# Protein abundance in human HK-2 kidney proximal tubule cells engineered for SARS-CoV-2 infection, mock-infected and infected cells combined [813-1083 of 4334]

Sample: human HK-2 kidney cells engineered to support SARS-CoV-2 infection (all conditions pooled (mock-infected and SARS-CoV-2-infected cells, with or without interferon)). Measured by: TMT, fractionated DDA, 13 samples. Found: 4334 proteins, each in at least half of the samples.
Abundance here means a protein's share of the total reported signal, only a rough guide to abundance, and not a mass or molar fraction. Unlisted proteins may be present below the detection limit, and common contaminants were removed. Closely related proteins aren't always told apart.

  Transferrin receptor protein 1 (TFRC) [P02786] — 330 ppm
  Probable rRNA-processing protein EBP2 (EBNA1BP2) [Q99848] — 320 ppm
  Peroxiredoxin-5, mitochondrial (PRDX5) [P30044] — 320 ppm
  Transformer-2 protein homolog beta (TRA2B) [P62995] — 320 ppm
  Astrocytic phosphoprotein PEA-15 (PEA15) [Q15121] — 320 ppm
  Cytoplasmic dynein 1 light intermediate chain 1 (DYNC1LI1) [Q9Y6G9] — 320 ppm
  Four and a half LIM domains protein 2 (FHL2) [Q14192] — 320 ppm
  Protein transport protein Sec31A (SEC31A) [O94979] — 320 ppm
  Macrophage-capping protein (CAPG) [P40121] — 320 ppm
  Proteasome subunit beta type-5 (PSMB5) [P28074] — 320 ppm
  Host cell factor 1 (HCFC1) [P51610] — 320 ppm
  Ras-related protein Rab-1B (RAB1B/RAB1C) [Q9H0U4] — 320 ppm
  Thymidylate kinase (DTYMK) [P23919] — 320 ppm
  Alpha-2-macroglobulin receptor-associated protein (LRPAP1) [P30533] — 320 ppm
  Anamorsin (CIAPIN1) [Q6FI81] — 320 ppm
  Medium-chain specific acyl-CoA dehydrogenase, mitochondrial (ACADM) [P11310] — 320 ppm
  Lon protease homolog, mitochondrial (LONP1) [P36776] — 320 ppm
  Adenylate kinase 2, mitochondrial (AK2) [P54819] — 320 ppm
  Palladin (PALLD) [Q8WX93] — 320 ppm
  Myeloid-derived growth factor (MYDGF) [Q969H8] — 320 ppm
  EH domain-containing protein 2 (EHD2) [Q9NZN4] — 320 ppm
  Flap endonuclease 1 (FEN1) [P39748] — 310 ppm
  Pre-mRNA-processing factor 40 homolog A (PRPF40A) [O75400] — 310 ppm
  SH3 domain-containing kinase-binding protein 1 (SH3KBP1) [Q96B97] — 310 ppm
  KH domain-containing, RNA-binding, signal transduction-associated protein 1 (KHDRBS1) [Q07666] — 310 ppm
  eIF5-mimic protein 2 (BZW1) [Q7L1Q6] — 310 ppm
  Protein flightless-1 homolog (FLII) [Q13045] — 310 ppm
  Thioredoxin-related transmembrane protein 1 (TMX1) [Q9H3N1] — 310 ppm
  SH3 domain-binding glutamic acid-rich-like protein 3 (SH3BGRL3) [Q9H299] — 310 ppm
  Adenylosuccinate synthetase isozyme 2 (ADSS2) [P30520] — 310 ppm
  Guanine nucleotide-binding protein G(i) subunit alpha-2 (GNAI2) [P04899] — 310 ppm
  Large ribosomal subunit protein eL18 (RPL18) [Q07020] — 310 ppm
  Cleavage and polyadenylation specificity factor subunit 5 (NUDT21) [O43809] — 310 ppm
  Cell surface glycoprotein MUC18 (MCAM) [P43121] — 310 ppm
  RNA-binding protein 10 (RBM10) [P98175] — 310 ppm
  Ras-related protein Rap-1b (RAP1B/RAP1BL) [P61224] — 310 ppm
  Clathrin light chain A (CLTA) [P09496] — 310 ppm
  Large ribosomal subunit protein eL38 (RPL38) [P63173] — 300 ppm
  Cell division cycle and apoptosis regulator protein 1 (CCAR1) [Q8IX12] — 300 ppm
  Splicing factor 1 (SF1) [Q15637] — 300 ppm
  Ferritin heavy chain (FTH1) [P02794] — 300 ppm
  Double-stranded RNA-binding protein Staufen homolog 1 (STAU1) [O95793] — 300 ppm
  Galectin-3 (LGALS3) [P17931] — 300 ppm
  Histone deacetylase 2 (HDAC2) [Q92769] — 300 ppm
  UMP-CMP kinase (CMPK1) [P30085] — 300 ppm
  Chromobox protein homolog 1 (CBX1) [P83916] — 300 ppm
  Serine/threonine-protein phosphatase PP1-beta catalytic subunit (PPP1CB) [P62140] — 300 ppm
  14 kDa phosphohistidine phosphatase (PHPT1) [Q9NRX4] — 300 ppm
  Endophilin-B1 (SH3GLB1) [Q9Y371] — 300 ppm
  Poly(rC)-binding protein 1 (PCBP1) [Q15365] — 300 ppm
  TAR DNA-binding protein 43 (TARDBP) [Q13148] — 300 ppm
  Acidic leucine-rich nuclear phosphoprotein 32 family member B (ANP32B) [Q92688] — 300 ppm
  Serine hydroxymethyltransferase, cytosolic (SHMT1) [P34896] — 300 ppm
  Peroxiredoxin-2 (PRDX2) [P32119] — 300 ppm
  Leukotriene A-4 hydrolase (LTA4H) [P09960] — 300 ppm
  S-formylglutathione hydrolase (ESD) [P10768] — 300 ppm
  Vacuolar protein sorting-associated protein 35 (VPS35) [Q96QK1] — 300 ppm
  Mitochondrial proton/calcium exchanger protein (LETM1) [O95202] — 300 ppm
  Nicotinate-nucleotide pyrophosphorylase [carboxylating] (QPRT) [Q15274] — 300 ppm
  Heme-binding protein 1 (HEBP1) [Q9NRV9] — 300 ppm
  Serine/arginine-rich splicing factor 3 (SRSF3) [P84103] — 290 ppm
  Ubiquitin-conjugating enzyme E2 N (UBE2N/UBE2NL) [P61088] — 290 ppm
  Hexokinase-2 (HK2) [P52789] — 290 ppm
  Polypeptide N-acetylgalactosaminyltransferase 2 (GALNT2) [Q10471] — 290 ppm
  Large ribosomal subunit protein uL29 (RPL35) [P42766] — 290 ppm
  Transforming growth factor beta-1-induced transcript 1 protein (TGFB1I1) [O43294] — 290 ppm
  Constitutive coactivator of PPAR-gamma-like protein 1 (FAM120A) [Q9NZB2] — 290 ppm
  Aldehyde dehydrogenase X, mitochondrial (ALDH1B1) [P30837] — 290 ppm
  Integrin beta-3 (ITGB3) [P05106] — 290 ppm
  Protein Niban 2 (NIBAN2) [Q96TA1] — 290 ppm
  Acyl-coenzyme A thioesterase 9, mitochondrial (ACOT9) [Q9Y305] — 290 ppm
  Ubiquitin carboxyl-terminal hydrolase 10 (USP10) [Q14694] — 290 ppm
  OCIA domain-containing protein 2 (OCIAD2) [Q56VL3] — 290 ppm
  NHP2-like protein 1 (SNU13) [P55769] — 290 ppm
  Aspartate aminotransferase, cytoplasmic (GOT1) [P17174] — 290 ppm
  Actin-related protein 2/3 complex subunit 2 (ARPC2) [O15144] — 290 ppm
  Twinfilin-2 (TWF2) [Q6IBS0] — 290 ppm
  Alpha-internexin (INA) [Q16352] — 290 ppm
  Alpha-soluble NSF attachment protein (NAPA) [P54920] — 290 ppm
  Actin-related protein 2 (ACTR2) [P61160] — 290 ppm
  Neutrophil gelatinase-associated lipocalin (LCN2) [P80188] — 290 ppm
  Glutathione S-transferase Mu 3 (GSTM3) [P21266] — 290 ppm
  Large ribosomal subunit protein eL27 (RPL27) [P61353] — 290 ppm
  WW domain-binding protein 11 (WBP11) [Q9Y2W2] — 290 ppm
  Dihydrolipoyllysine-residue acetyltransferase component of pyruvate dehydrogenase complex, mitochondrial (DLAT) [P10515] — 290 ppm
  Eukaryotic translation initiation factor 3 subunit L (EIF3L) [Q9Y262] — 290 ppm
  Replication protein A 70 kDa DNA-binding subunit (RPA1) [P27694] — 290 ppm
  Small nuclear ribonucleoprotein-associated protein N (SNRPN/SNRPB) [P63162] — 290 ppm
  Profilin (PFN2) [C9J0J7] — 290 ppm
  Ras-related protein Rab-5C (RAB5C) [P51148] — 280 ppm
  Disintegrin and metalloproteinase domain-containing protein 10 (ADAM10) [O14672] — 280 ppm
  Torsin-1A-interacting protein 1 (TOR1AIP1) [Q5JTV8] — 280 ppm
  3-hydroxyacyl-CoA dehydrogenase type-2 (HSD17B10) [Q99714] — 280 ppm
  S-methyl-5'-thioadenosine phosphorylase (MTAP) [Q13126] — 280 ppm
  Proteasomal ubiquitin receptor ADRM1 (ADRM1) [Q16186] — 280 ppm
  Cysteine and glycine-rich protein 2 (CSRP2) [Q16527] — 280 ppm
  IST1 homolog (IST1) [P53990] — 280 ppm
  Hepatocyte growth factor-regulated tyrosine kinase substrate (HGS) [O14964] — 280 ppm
  Replication factor C subunit 1 (RFC1) [P35251] — 280 ppm
  Citrate synthase, mitochondrial (CS) [O75390] — 280 ppm
  Calpain-2 catalytic subunit (CAPN2) [P17655] — 280 ppm
  Mini-chromosome maintenance complex-binding protein (MCMBP) [Q9BTE3] — 280 ppm
  Golgin subfamily A member 3 (GOLGA3) [Q08378] — 280 ppm
  Protein S100-A11 (S100A11) [P31949] — 280 ppm
  Casein kinase II subunit alpha (CSNK2A1/CSNK2A3) [P68400] — 280 ppm
  Succinate dehydrogenase [ubiquinone] iron-sulfur subunit, mitochondrial (SDHB) [P21912] — 280 ppm
  Thioredoxin-dependent peroxide reductase, mitochondrial (PRDX3) [P30048] — 280 ppm
  Eukaryotic peptide chain release factor subunit 1 (ETF1) [P62495] — 280 ppm
  Eukaryotic translation initiation factor 3 subunit H (EIF3H) [O15372] — 280 ppm
  STE20-like serine/threonine-protein kinase (SLK) [Q9H2G2] — 280 ppm
  Mitogen-activated protein kinase 1 (MAPK1) [P28482] — 280 ppm
  Coronin-1B (CORO1B) [Q9BR76] — 270 ppm
  Clustered mitochondria protein homolog (CLUH) [O75153] — 270 ppm
  Double-strand-break repair protein rad21 homolog (RAD21) [O60216] — 270 ppm
  Presequence protease, mitochondrial (PITRM1) [Q5JRX3] — 270 ppm
  Paxillin (PXN) [P49023] — 270 ppm
  Electron transfer flavoprotein subunit alpha, mitochondrial (ETFA) [P13804] — 270 ppm
  Sodium/potassium-transporting ATPase subunit beta-3 (ATP1B3) [P54709] — 270 ppm
  ATP-dependent RNA helicase DDX24 (DDX24) [Q9GZR7] — 270 ppm
  DnaJ homolog subfamily A member 1 (DNAJA1) [P31689] — 270 ppm
  EH domain-containing protein 4 (EHD4) [Q9H223] — 270 ppm
  Adenylate kinase isoenzyme 1 (AK1) [P00568] — 270 ppm
  Shootin-1 (SHTN1) [A0MZ66] — 270 ppm
  Tubulin beta-6 chain (TUBB6) [Q9BUF5] — 270 ppm
  ATP synthase F(1) complex subunit gamma, mitochondrial (ATP5F1C) [P36542] — 270 ppm
  Anillin (ANLN) [Q9NQW6] — 270 ppm
  UDP-glucose:glycoprotein glucosyltransferase 1 (UGGT1) [Q9NYU2] — 270 ppm
  mRNA export factor RAE1 (RAE1) [P78406] — 270 ppm
  DNA-directed RNA polymerase II subunit RPB1 (POLR2A) [P24928] — 270 ppm
  Targeting protein for Xklp2 (TPX2) [Q9ULW0] — 270 ppm
  Fructose-bisphosphate aldolase C (ALDOC) [P09972] — 270 ppm
  Adapter SH3BGRL (SH3BGRL) [O75368] — 270 ppm
  Tetratricopeptide repeat protein 1 (TTC1) [Q99614] — 270 ppm
  Pre-B-cell leukemia transcription factor-interacting protein 1 (PBXIP1) [Q96AQ6] — 260 ppm
  Muscleblind-like protein 1 (MBNL1) [Q9NR56] — 260 ppm
  Transcription elongation regulator 1 (TCERG1) [O14776] — 260 ppm
  Exosome complex exonuclease RRP44 (DIS3) [Q9Y2L1] — 260 ppm
  Nuclear pore glycoprotein p62 (NUP62) [P37198] — 260 ppm
  Catenin delta-1 (CTNND1) [O60716] — 260 ppm
  Cathepsin B (CTSB) [P07858] — 260 ppm
  Actin-related protein 2/3 complex subunit 4 (ARPC4) [P59998] — 260 ppm
  Electrogenic aspartate/glutamate antiporter SLC25A13, mitochondrial (SLC25A13) [Q9UJS0] — 260 ppm
  17S U2 SnRNP complex component HTATSF1 (HTATSF1) [O43719] — 260 ppm
  Cytochrome c oxidase subunit NDUFA4 (NDUFA4) [O00483] — 260 ppm
  Isoleucine--tRNA ligase, mitochondrial (IARS2) [Q9NSE4] — 260 ppm
  Charged multivesicular body protein 4b (CHMP4B) [Q9H444] — 260 ppm
  Leucine-rich repeat-containing protein 47 (LRRC47) [Q8N1G4] — 260 ppm
  Thrombospondin-1 (THBS1) [P07996] — 260 ppm
  Acidic leucine-rich nuclear phosphoprotein 32 family member E (ANP32E) [Q9BTT0] — 260 ppm
  Small ribosomal subunit protein uS13 (RPS18) [P62269] — 260 ppm
  Condensin complex subunit 1 (NCAPD2) [Q15021] — 260 ppm
  DnaJ homolog subfamily B member 11 (DNAJB11) [Q9UBS4] — 260 ppm
  Zinc finger RNA-binding protein (ZFR) [Q96KR1] — 260 ppm
  NADH-cytochrome b5 reductase 3 (CYB5R3) [P00387] — 260 ppm
  U2 snRNP-associated SURP motif-containing protein (U2SURP) [O15042] — 260 ppm
  Switch-associated protein 70 (SWAP70) [Q9UH65] — 260 ppm
  GrpE protein homolog 1, mitochondrial (GRPEL1) [Q9HAV7] — 260 ppm
  Epidermal growth factor receptor kinase substrate 8-like protein 2 (EPS8L2) [Q9H6S3] — 260 ppm
  Proteasome subunit beta type-2 (PSMB2) [P49721] — 260 ppm
  Large ribosomal subunit protein eL14 (RPL14) [P50914] — 260 ppm
  PHD finger-like domain-containing protein 5A (PHF5A) [Q7RTV0] — 260 ppm
  ATP-dependent 6-phosphofructokinase, liver type (PFKL) [P17858] — 260 ppm
  Nuclear pore complex protein Nup98-Nup96 (NUP98) [P52948] — 260 ppm
  Cytospin-B (SPECC1) [Q5M775] — 260 ppm
  Casein kinase II subunit alpha' (CSNK2A2) [P19784] — 260 ppm
  Microtubule actin crosslinking factor 1 (MACF1) [H3BPE1] — 260 ppm
  Proteasome activator complex subunit 2 (PSME2) [Q9UL46] — 260 ppm
  Serine/arginine-rich splicing factor 10 (SRSF10/SRSF12) [O75494] — 260 ppm
  Charged multivesicular body protein 1a (CHMP1A) [Q9HD42] — 260 ppm
  Aminoacyl tRNA synthase complex-interacting multifunctional protein 2 (AIMP2) [Q13155] — 260 ppm
  Ras-related protein Rab-14 (RAB14) [P61106] — 250 ppm
  Splicing factor U2AF 35 kDa subunit (U2AF1) [Q01081] — 250 ppm
  26S proteasome non-ATPase regulatory subunit 9 (PSMD9) [O00233] — 250 ppm
  Extended synaptotagmin-1 (ESYT1) [Q9BSJ8] — 250 ppm
  Spliceosome associated factor 3, U4/U6 recycling protein (SART3) [Q15020] — 250 ppm
  Nuclear factor NF-kappa-B p105 subunit (NFKB1) [P19838] — 250 ppm
  Protein S100-A13 (S100A13) [Q99584] — 250 ppm
  Nucleoporin p54 (NUP54) [Q7Z3B4] — 250 ppm
  H/ACA ribonucleoprotein complex subunit DKC1 (DKC1) [O60832] — 250 ppm
  Ubiquilin-1 (UBQLN1) [Q9UMX0] — 250 ppm
  Prolyl 3-hydroxylase 2 (P3H2) [Q8IVL5] — 250 ppm
  Pterin-4-alpha-carbinolamine dehydratase (PCBD1) [P61457] — 250 ppm
  Ras-related protein Rab-2A (RAB2A/RAB2B) [P61019] — 250 ppm
  Replication protein A 14 kDa subunit (RPA3) [P35244] — 250 ppm
  Methionine aminopeptidase 1 (METAP1) [P53582] — 250 ppm
  Cytochrome b-c1 complex subunit 7 (UQCRB) [P14927] — 250 ppm
  Neuroplastin (NPTN) [Q9Y639] — 250 ppm
  Histidine--tRNA ligase, cytoplasmic (HARS1) [P12081] — 250 ppm
  Serine/threonine-protein kinase 24 (STK24) [Q9Y6E0] — 250 ppm
  Mitochondrial adenyl nucleotide antiporter SLC25A24 (SLC25A24) [Q6NUK1] — 250 ppm
  Tubulin-folding cofactor B (TBCB) [Q99426] — 250 ppm
  THO complex subunit 3 (THOC3) [Q96J01] — 250 ppm
  Cytoplasmic dynein 1 intermediate chain 2 (DYNC1I2) [Q13409] — 250 ppm
  Enoyl-CoA delta isomerase 2 (ECI2) [O75521] — 250 ppm
  Annexin A7 (ANXA7) [P20073] — 250 ppm
  E3 ubiquitin/ISG15 ligase TRIM25 (TRIM25) [Q14258] — 250 ppm
  Replication factor C subunit 4 (RFC4) [P35249] — 250 ppm
  DNA ligase 1 (LIG1) [P18858] — 250 ppm
  Sterol carrier protein 2 (SCP2) [P22307] — 250 ppm
  Tight junction protein 1 (TJP1) [Q07157] — 250 ppm
  NEDD8 ubiquitin like modifier (NEDD8) [F8VSA6] — 250 ppm
  Endoribonuclease LACTB2 (LACTB2) [Q53H82] — 250 ppm
  Sec1 family domain-containing protein 1 (SCFD1) [Q8WVM8] — 250 ppm
  Protein NDRG1 (NDRG1) [Q92597] — 250 ppm
  Guanine nucleotide-binding protein-like 1 (GNL1) [P36915] — 250 ppm
  Myb-binding protein 1A (MYBBP1A) [Q9BQG0] — 240 ppm
  B-cell receptor-associated protein 31 (BCAP31) [P51572] — 240 ppm
  Probable ATP-dependent RNA helicase DDX6 (DDX6) [P26196] — 240 ppm
  Ubiquitin-conjugating enzyme E2 K (UBE2K) [P61086] — 240 ppm
  E3 ubiquitin-protein ligase BRE1B (RNF40) [O75150] — 240 ppm
  Mitochondrial dicarboxylate carrier (SLC25A10) [Q9UBX3] — 240 ppm
  Thymidine kinase, cytosolic (TK1) [P04183] — 240 ppm
  Tubulin beta-3 chain (TUBB3) [Q13509] — 240 ppm
  Heat shock 70 kDa protein 4L (HSPA4L) [O95757] — 240 ppm
  Thioredoxin domain-containing protein 17 (TXNDC17) [Q9BRA2] — 240 ppm
  eIF5-mimic protein 1 (BZW2) [Q9Y6E2] — 240 ppm
  Succinate--CoA ligase [ADP/GDP-forming] subunit alpha, mitochondrial (SUCLG1) [P53597] — 240 ppm
  Holocytochrome c-type synthase (HCCS) [P53701] — 240 ppm
  Peptidyl-prolyl cis-trans isomerase NIMA-interacting 4 (PIN4) [Q9Y237] — 240 ppm
  SWI/SNF complex subunit SMARCC1 (SMARCC1) [Q92922] — 240 ppm
  Small nuclear ribonucleoprotein Sm D3 (SNRPD3) [P62318] — 240 ppm
  SNW domain-containing protein 1 (SNW1) [Q13573] — 240 ppm
  GTP-binding protein 4 (GTPBP4) [Q9BZE4] — 240 ppm
  Intercellular adhesion molecule 1 (ICAM1) [P05362] — 240 ppm
  Vesicle-trafficking protein SEC22b (SEC22B) [O75396] — 240 ppm
  SH3 domain-binding protein 1 (SH3BP1) [Q9Y3L3] — 240 ppm
  Clathrin interactor 1 (CLINT1) [Q14677] — 240 ppm
  Nucleolar protein 58 (NOP58) [Q9Y2X3] — 240 ppm
  YLP motif-containing protein 1 (YLPM1) [P49750] — 240 ppm
  Protein ELYS (AHCTF1) [Q8WYP5] — 240 ppm
  Adenosine 5'-monophosphoramidase HINT1 (HINT1) [P49773] — 240 ppm
  PDZ and LIM domain protein 5 (PDLIM5) [Q96HC4] — 240 ppm
  Lethal(2) giant larvae protein homolog 1 (LLGL1) [Q15334] — 240 ppm
  Importin subunit alpha-1 (KPNA2) [P52292] — 240 ppm
  Protein numb homolog (NUMB) [P49757] — 240 ppm
  Deoxyuridine 5'-triphosphate nucleotidohydrolase, mitochondrial (DUT) [P33316] — 240 ppm
  Sodium/potassium-transporting ATPase subunit beta-1 (ATP1B1) [P05026] — 240 ppm
  Core histone macro-H2A.2 (MACROH2A2) [Q9P0M6] — 240 ppm
  V-type proton ATPase subunit B, brain isoform (ATP6V1B2) [P21281] — 240 ppm
  Protein transport protein Sec23A (SEC23A) [Q15436] — 240 ppm
  PAT complex subunit CCDC47 (CCDC47) [Q96A33] — 240 ppm
  Ubiquitin-conjugating enzyme E2 variant 1 (UBE2V1) [Q13404] — 240 ppm
  Alpha-adducin (ADD1) [P35611] — 240 ppm
  Transmembrane emp24 domain-containing protein 10 (TMED10) [P49755] — 240 ppm
  Eukaryotic translation initiation factor 4H (EIF4H) [Q15056] — 240 ppm
  Tropomyosin beta chain (TPM2) [P07951] — 240 ppm
  Sister chromatid cohesion protein PDS5 homolog B (PDS5B) [Q9NTI5] — 240 ppm
  Syndecan-4 (SDC4) [P31431] — 240 ppm
  Cytochrome c oxidase subunit 5A, mitochondrial (COX5A) [P20674] — 230 ppm
  Nuclear protein localization protein 4 homolog (NPLOC4) [Q8TAT6] — 230 ppm
  Glutathione reductase, mitochondrial (GSR) [P00390] — 230 ppm
  DBIRD complex subunit ZNF326 (ZNF326) [Q5BKZ1] — 230 ppm
  Thyroid receptor-interacting protein 6 (TRIP6) [Q15654] — 230 ppm
  Replication factor C subunit 3 (RFC3) [P40938] — 230 ppm
  Sideroflexin-1 (SFXN1) [Q9H9B4] — 230 ppm
  Large ribosomal subunit protein eL36 (RPL36) [Q9Y3U8] — 230 ppm
  Probable ATP-dependent RNA helicase DDX23 (DDX23) [Q9BUQ8] — 230 ppm
  Procollagen-lysine,2-oxoglutarate 5-dioxygenase 1 (PLOD1) [Q02809] — 230 ppm
  Succinate dehydrogenase [ubiquinone] flavoprotein subunit, mitochondrial (SDHA) [P31040] — 230 ppm
  Dynein light chain 1, cytoplasmic (DYNLL1) [P63167] — 230 ppm
  26S proteasome non-ATPase regulatory subunit 6 (PSMD6) [Q15008] — 230 ppm
  Jupiter microtubule associated homolog 2 (JPT2) [Q9H910] — 230 ppm
  Peptidyl-prolyl cis-trans isomerase FKBP9 (FKBP9) [O95302] — 230 ppm
  Zinc finger protein 638 (ZNF638) [Q14966] — 230 ppm
  Proteasome adapter and scaffold protein ECM29 (ECPAS) [Q5VYK3] — 230 ppm
  Glyoxylate reductase/hydroxypyruvate reductase (GRHPR) [Q9UBQ7] — 230 ppm
  Myosin phosphatase Rho-interacting protein (MPRIP) [Q6WCQ1] — 230 ppm
  Large ribosomal subunit protein eL43 (RPL37A) [P61513] — 230 ppm
  S-adenosylhomocysteine hydrolase-like protein 1 (AHCYL1/AHCYL2) [O43865] — 230 ppm
  Serine/threonine-protein phosphatase PGAM5, mitochondrial (PGAM5) [Q96HS1] — 230 ppm
  Thimet oligopeptidase (THOP1) [P52888] — 230 ppm